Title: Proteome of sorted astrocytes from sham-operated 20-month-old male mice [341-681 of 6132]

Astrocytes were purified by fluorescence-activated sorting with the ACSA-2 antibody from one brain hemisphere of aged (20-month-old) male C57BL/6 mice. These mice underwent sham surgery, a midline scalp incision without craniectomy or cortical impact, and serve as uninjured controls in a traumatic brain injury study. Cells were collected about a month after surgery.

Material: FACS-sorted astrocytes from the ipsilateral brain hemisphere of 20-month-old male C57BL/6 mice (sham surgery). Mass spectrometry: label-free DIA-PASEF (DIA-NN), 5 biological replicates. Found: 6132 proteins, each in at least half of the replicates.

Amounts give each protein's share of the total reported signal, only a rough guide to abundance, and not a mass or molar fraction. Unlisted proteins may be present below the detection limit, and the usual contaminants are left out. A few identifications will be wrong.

- Hnrnpr; 0.054%
- Hmgcs2; 0.054%
- Csrp1; 0.054%
- Acss1; 0.054%
- Maoa; 0.053%
- Eif4h; 0.053%
- Magoh/Magohb; 0.053%
- Atp2a2; 0.052%
- Gdi1; 0.052%
- Mtpn; 0.052%
- Tmed10; 0.052%
- Alyref; 0.051%
- Pgm1; 0.051%
- Trim28; 0.051%
- Ndufb11; 0.051%
- Tpm1; 0.05%
- Snrpg; 0.05%
- Slc6a1; 0.05%
- Got2; 0.05%
- Selenbp1; 0.05%
- Cycs; 0.05%
- Cat; 0.05%
- Ssrp1; 0.05%
- Pdia4; 0.05%
- Vdac3; 0.05%
- Matr3; 0.049%
- Letm1; 0.049%
- Hadh; 0.049%
- Ssr1; 0.049%
- Pgrmc1; 0.049%
- Larp1; 0.048%
- Tmpo; 0.048%
- Rac1; 0.048%
- Hmga1; 0.048%
- Mrpl13; 0.047%
- Gatad2b; 0.047%
- Aldob; 0.047%, detected in 4 of 5
- Idh3b; 0.047%
- Hibadh; 0.047%
- Tpt1; 0.047%
- Hbb-bs; 0.047%
- Ndufa10; 0.046%
- Dpy30; 0.046%
- Fbxo2; 0.046%
- Septin8; 0.046%
- Fh; 0.046%
- Myef2; 0.046%
- Pdia6; 0.046%
- Myl12b; 0.046%
- Msi2; 0.045%
- Echs1; 0.045%
- Rps10; 0.045%
- Hspa2; 0.045%
- Pea15; 0.045%
- Eef2; 0.045%
- Septin7; 0.045%
- Mta2; 0.045%
- Lasp1; 0.044%
- Uba1; 0.044%
- Ndufs2; 0.044%
- Ndufs8; 0.044%
- Atp5mf; 0.044%
- St13; 0.044%
- Ewsr1; 0.044%
- Cps1; 0.044%, detected in 4 of 5
- Vamp2; 0.044%
- Nherf1; 0.043%
- Snrpe; 0.043%
- Chdh; 0.043%
- Psmb1; 0.043%
- Rpn1; 0.043%
- Impa1; 0.043%
- Bckdha; 0.043%
- Mgll; 0.043%
- Epb41l2; 0.043%
- Map2k2; 0.043%, detected in 4 of 5
- Lxn; 0.043%
- Arf3/Arf1; 0.043%
- Ptbp2; 0.043%
- Cirbp; 0.043%
- Hibch; 0.043%
- Ndufc2; 0.042%
- Eci2; 0.042%
- Psmb4; 0.042%
- Dhx9; 0.042%
- Rcc1; 0.042%
- Ptma; 0.042%
- Etnppl; 0.042%
- Fus; 0.041%
- Vapa; 0.041%
- Acads; 0.041%
- Cenpv; 0.041%
- Phyhipl; 0.041%
- Ptbp1; 0.041%
- Mthfd1; 0.041%
- Etfdh; 0.041%
- Ugp2; 0.041%
- Atp5po; 0.041%
- Apmap; 0.041%
- Ech1; 0.041%
- Acox1; 0.041%
- Naca; 0.041%
- Ndufb9; 0.041%
- Ndufs4; 0.041%
- Got1; 0.041%
- Hnrnpab; 0.04%
- Sar1a; 0.04%
- Sf3b4; 0.04%
- Pcca; 0.04%
- Rab1a; 0.04%
- Gmfb; 0.04%
- Fkbp4; 0.04%
- Rack1; 0.04%
- Rab2a; 0.04%
- Adss1; 0.04%
- Tppp; 0.039%
- Khdrbs1; 0.039%
- Hdlbp; 0.039%
- Rps19; 0.039%
- Atp6v1b2; 0.039%
- Apoo; 0.039%
- Ndufs7; 0.039%
- Vcl; 0.039%
- Psma6; 0.039%
- Lin7c; 0.039%
- Afg2a; 0.039%, detected in 4 of 5
- Pcbp1; 0.039%
- Hnrnpul2; 0.039%
- Tubb5; 0.039%
- Ube2v1; 0.039%
- Acp1; 0.038%
- Nadk2; 0.038%
- Cnpy2; 0.038%
- Septin2; 0.038%
- Fubp3; 0.038%
- Sparcl1; 0.038%
- Tufm; 0.038%
- Hnrnph2; 0.038%
- Ndufa6; 0.038%
- Acad8; 0.038%
- Tmed7; 0.038%
- Nucb1; 0.037%
- Bdh1; 0.037%
- Actr1a; 0.037%
- Hdgf; 0.037%
- Sucla2; 0.037%
- Mapk1; 0.037%
- Ahcy; 0.037%
- Ppp2cb; 0.037%
- Rbbp4; 0.037%
- Stip1; 0.037%
- Rps3; 0.037%
- Usp5; 0.037%
- Ganab; 0.037%
- Cltc; 0.037%
- Tor1aip1; 0.037%
- Nsfl1c; 0.037%
- Clu; 0.036%
- Aldh1a1; 0.036%
- Ptms; 0.036%
- Adh5; 0.036%
- Lamp1; 0.036%
- Nutf2; 0.036%
- Gsn; 0.036%
- Mapk3; 0.036%
- Fscn1; 0.036%
- Crip2; 0.036%
- Rps12; 0.036%
- Cpe; 0.035%
- Pcbp2; 0.035%
- Acadsb; 0.035%
- Rplp0; 0.035%
- Gpx4; 0.035%
- Pabpc1; 0.035%
- Tpr; 0.035%
- Acadvl; 0.035%
- Sf3b6; 0.035%
- Clpp; 0.035%
- Septin11; 0.035%
- Rap1b; 0.035%
- Eif1; 0.035%
- Csde1; 0.035%
- Srsf9; 0.035%
- Dctn2; 0.035%
- Hnrnpf; 0.034%
- Fis1; 0.034%
- Map4; 0.034%
- Cct8; 0.034%
- Fabp7; 0.034%
- Srp54; 0.034%
- Psma3; 0.034%
- Rab14; 0.034%
- Gstk1; 0.034%
- Cplx2; 0.034%
- Lman1; 0.034%
- Nap1l4; 0.033%
- Rbmxl1; 0.033%
- Ppp1cb; 0.033%
- Paics; 0.033%
- Kpnb1; 0.033%
- Timm8a1; 0.033%
- Rbp1; 0.033%
- Trir; 0.033%
- Eif4a3; 0.033%
- Sf3a1; 0.033%
- Psmb6; 0.033%
- Phb1; 0.033%
- Reep5; 0.033%
- Sec14l2; 0.033%
- Pspc1; 0.033%
- Anp32e; 0.032%
- Arg1; 0.032%
- Psmd4; 0.032%
- Sec61b; 0.032%
- Add1; 0.032%
- Snrpb/Snrpn; 0.032%
- Asah1; 0.032%
- Ppib; 0.032%
- Ndufa5; 0.032%
- Snx6; 0.031%
- Epdr1; 0.031%
- Cstb; 0.031%
- Tpm4; 0.031%
- Akr1b1; 0.031%
- Psap; 0.031%
- Cadm2; 0.031%
- Lman2; 0.031%
- Vapb; 0.031%
- Capza2; 0.031%
- Wdr1; 0.031%
- Atp6v1a; 0.031%
- Nme2; 0.031%
- Timm8b; 0.031%
- Anxa2; 0.031%
- Eif4e; 0.031%
- Cndp2; 0.031%
- Ube3a; 0.031%
- Prodh; 0.031%
- Por; 0.03%
- Mccc1; 0.03%
- Pdcd6; 0.03%
- Cst3; 0.03%
- Tecr; 0.03%
- Mlec; 0.03%
- Myh9; 0.03%
- Hp1bp3; 0.03%
- Bphl; 0.03%
- Napa; 0.03%
- Ttyh1; 0.03%
- Tra2a; 0.03%
- Cbr3; 0.03%
- Fah; 0.03%
- Crocc2; 0.03%
- Ndufa8; 0.03%
- Naxe; 0.03%
- Dpysl3; 0.03%
- Sf3b3; 0.03%
- Kcnj10; 0.03%
- Septin5; 0.03%
- Ilf2; 0.03%
- Cap1; 0.029%
- Zzef1; 0.029%
- Aspa; 0.029%
- Rtcb; 0.029%
- Abhd14b; 0.029%
- Elob; 0.029%
- Akr1a1; 0.029%
- Cep170; 0.029%
- H2az1/H2az2; 0.029%
- Eef1g; 0.029%
- Pdcd6ip; 0.029%
- Me1; 0.029%
- Agl; 0.029%
- Capzb; 0.029%
- Suox; 0.029%
- Pcyt1a; 0.029%
- Rnh1; 0.028%
- Fdps; 0.028%
- Snu13; 0.028%
- Sec61g; 0.028%, detected in 4 of 5
- Map6d1; 0.028%
- Ptgr2; 0.028%
- Actn4; 0.028%
- Ndufb7; 0.028%, detected in 4 of 5
- Set; 0.028%
- Atp6v0d1; 0.028%
- Hsd17b12; 0.028%
- Ube2n; 0.028%
- Odf2; 0.028%
- Atp1a1; 0.028%
- Ptges3; 0.028%
- Rab18; 0.028%
- Psmd13; 0.028%
- Krt8; 0.028%
- Entpd2; 0.028%
- Ak2; 0.028%
- Rlbp1; 0.028%
- Erp29; 0.027%
- Scarb2; 0.027%
- Cyb5b; 0.027%
- Ndufa12; 0.027%
- Rpl9; 0.027%, detected in 4 of 5
- Ntrk2; 0.027%
- Ppp3r1; 0.027%
- Dync1h1; 0.027%
- Mccc2; 0.027%
- Kpna6; 0.027%
- Extl2; 0.027%
- Cct3; 0.027%
- Eftud2; 0.027%
- Map1lc3b; 0.027%
- Clta; 0.027%
- Son; 0.027%
- Dusp3; 0.027%
- Oplah; 0.027%
- Cmpk1; 0.027%
- Lyrm4; 0.027%
- Eloc; 0.027%
- Ilk; 0.027%
- Ube2l3; 0.027%
- Blmh; 0.027%
- Ftl1; 0.027%
- Ass1; 0.027%
- Idi1; 0.027%
- Rad23b; 0.027%
- Nfia; 0.027%
- Prpf19; 0.026%
- Rbm8a; 0.026%
- Nptn; 0.026%
- Rpn2; 0.026%
- RTRAF; 0.026%
- Gnai2; 0.026%
- Capns1; 0.026%
- Ruvbl1; 0.026%
- Cnn3; 0.026%
- Cstf2; 0.026%
- Fubp1; 0.026%
- Stmn2; 0.026%, detected in 3 of 5
- Krt18; 0.026%
- Ndufb6; 0.026%
- Eny2; 0.026%